## Aedes aegypti 5572383 (NTF2-related export protein)

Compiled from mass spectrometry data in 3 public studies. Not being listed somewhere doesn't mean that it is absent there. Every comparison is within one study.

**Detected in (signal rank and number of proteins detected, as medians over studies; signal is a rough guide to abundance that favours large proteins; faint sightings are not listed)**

• midgut [rank 820 of 2900 (1 study)]
• embryo (Aedes aegypti with Wolbachia pipientis) [rank 610 of 1000 (1 study)]
• Aag-2 cells [rank 780 of 1400 (1 study)]